Trmt11 – tRNA (guanine(10)-N(2))-methyltransferase TRMT11, Mus musculus

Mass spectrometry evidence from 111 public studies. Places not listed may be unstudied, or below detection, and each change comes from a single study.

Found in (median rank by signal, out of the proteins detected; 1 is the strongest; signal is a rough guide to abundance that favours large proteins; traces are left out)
kidney glomerulus	#1100 of 8800 (1 study)
kidney tubules	#1400 of 6600 (1 study)
fetal liver HSPCs	#1100 of 3800 (1 study)
Th17 cells	#1600 of 6000 (1 study)
cultured microglia	#1800 of 7000 (1 study)
late 2-cell embryo	#1800 of 5200 (2 studies, 1200 to 2400)
late 1-cell embryo	#2000 of 5200 (2 studies, 1200 to 2700)
MII oocytes	#2000 of 5200 (2 studies, 1300 to 2700)
spermatocytes	#2400 of 7000 (1 study)
lymph node T cells	#2400 of 7000 (1 study)
microglia	#2700 of 8500 (2 studies, 1300 to 4100)
somites	#2800 of 7800 (1 study)
mini-oocytes	#2500 of 6000 (1 study)
full-grown oocytes	#2100 of 4200 (1 study)
posterior presomitic mesoderm	#2900 of 7800 (1 study)
anterior presomitic mesoderm	#3000 of 7800 (1 study)
spermatogonia	#2600 of 5900 (2 studies, 2600 to 2700)
NSC-34 cells	#2700 of 6300 (1 study)
LM3 cells	#2600 of 5800 (1 study)
naive CD4+ T cells	#2100 of 3500 (2 studies, 1800 to 2400)
neuroblastoma tumor	#3300 of 8200 (2 studies, 2500 to 4100)
NIH-3T3 cells	#2800 of 5700 (3 studies, 2600 to 4200)
B16-F10 cells	#3300 of 7400 (1 study)
heart	#3100 of 5900 (1 study)
BV-2 cells	#3600 of 8100 (1 study)
immortalized bone marrow-derived macrophages	#2900 of 5100 (1 study)
spleen	#3800 of 8600 (3 studies, 2100 to 5300)
skin fibroblasts	#3100 of 5400 (1 study)
oocytes	#2600 of 3900 (3 studies, 2400 to 3200)
primary myoblasts	#3300 of 6000 (1 study)
spinal cord macrophages	#3900 of 8400 (1 study)
activated B cells	#3800 of 7800 (2 studies)
small cell lung cancer cells	#3300 of 5700 (1 study)
embryonic stem cells	#3500 of 6300 (10 studies, middle half 2900 to 4300)
pluripotent stem cells	#3700 of 7000 (1 study)
MH22a cells	#3600 of 6300 (1 study)
ML-1 cells	#3800 of 7000 (1 study)
subcutaneous adipose tissue	#4200 of 8700 (1 study)
blood progenitor cells	#4200 of 8300 (1 study)
naive CD8+ T cells	#3200 of 4700 (2 studies, 2700 to 3600)
N9 microglia	#3700 of 6300 (1 study)
hepatocytes	#3900 of 7100 (2 studies, 2500 to 5300)
Th2 cells	#3900 of 7100 (1 study)
CD8+ T cells	#3900 of 6800 (7 studies, 900 to 4400)
colon epithelial cells	#4100 of 7700 (1 study)
Ba/F3 cells	#3300 of 4900 (1 study)
CD4+ T cells	#4000 of 7100 (5 studies, 3000 to 4800)
visceral adipose tissue	#4400 of 8700 (1 study)
round spermatids	#4000 of 7000 (1 study)
kidney	#4200 of 7400 (2 studies, 3600 to 4700)
T cells	#4000 of 6800 (2 studies, 3700 to 4300)
pancreatic islets	#4500 of 8500 (2 studies, 3800 to 5200)
small intestine	#4100 of 6900 (1 study)
brown adipose tissue	#4400 of 7900 (1 study)
femur	#4000 of 6200 (1 study)
LLC cells	#3700 of 5500 (1 study)
IMG microglial cells	#4500 of 7700 (2 studies, 4200 to 4800)
testis	#5000 of 9500 (2 studies, 4400 to 5600)
E0771 cells	#4000 of 6000 (1 study)
bone marrow inflammatory monocytes	#4200 of 6700 (1 study)
liver	#4400 of 7200 (9 studies, middle half 3800 to 4900)
B cells	#4400 of 7000 (2 studies, 3800 to 4900)
embryonic fibroblasts	#4700 of 7900 (4 studies, 3700 to 6100)
bone marrow-derived macrophages	#4900 of 8000 (2 studies, 4100 to 5700)
cortical astrocytes	#4500 of 6500 (1 study)
embryo head	#4800 of 7400 (1 study)
MIN6 cells	#5500 of 8300 (1 study)
brain	#5300 of 7600 (3 studies, 4600 to 6200)
glomeruli	#6700 of 9700 (1 study)

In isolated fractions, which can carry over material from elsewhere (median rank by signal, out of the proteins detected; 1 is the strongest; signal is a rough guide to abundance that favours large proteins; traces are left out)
T-cell blasts, exosomes	#600 of 3100 (1 study)

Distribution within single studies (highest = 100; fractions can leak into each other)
fractions of neural stem cells: cytosol 100, whole 52, nucleus 26

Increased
primary B cells from mouse lymph nodes, activated in culture; LPS + IL-4 stimulation vs naive: 2.9× (n=3)
CD8 T cells from spleen of mice; Ant2 knockout vs wild type: quantified only in Ant2 knockout (n=5)
immortalized mouse embryonic fibroblasts; Clpp knockout plus Lonp1 knockdown vs control: 1.6× (n=3)
oocytes isolated from mouse ovaries; postnatal day 15 vs day 10: 1.6× (n=6)

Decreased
primary B cells from mouse lymph nodes; activated vs naive: 17× (n=3)
CD19+ B cells sorted from lymph nodes of adult C57BL/6 mice; LPS and IL-4 (24 h) vs naive: 2.6× (n=3)
B cells purified from lymph nodes of adult C57BL/6 mice; anti-CD40 + IL-4 (40 h) vs naive: 2.4× (n=3)
B cells purified from lymph nodes of adult C57BL/6 mice; anti-IgM (40 h) vs naive: 1.8× (n=3)
B cells purified from lymph nodes of adult C57BL/6 mice; anti-IgM + anti-CD40 + IL-4 (40 h) vs naive: 2× (n=3)
B cells purified from lymph nodes of adult C57BL/6 mice; anti-IgM + IL-4 (40 h) vs naive: 3× (n=3)
membrane fraction of bone marrow cells from INR leukemic mice co-cultured with bone marrow endothelial cells; Compound 27 Elovl1 inhibitor (7 days) vs vehicle: 1.6× (n=3)
mouse embryonic stem cell-derived gastruloids; 96 h vs 0 h: 1.9× (n=3)
oocytes isolated from mouse ovaries; postnatal day 5 vs day 2: 2.4× (n=6)
sorted male germ cells from mouse testis; zygotene vs leptotene spermatocytes: 1.9× (n=3)

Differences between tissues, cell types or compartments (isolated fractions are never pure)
mouse neural stem cells; nucleus vs cytosol: 3.9× lower (n=4)
Mus musculus T-cell blasts; TIS vs parental cell lysate: 15× higher (n=3)
Mus musculus T-cell blasts; exosomes vs parental cell lysate: 260× higher (n=3)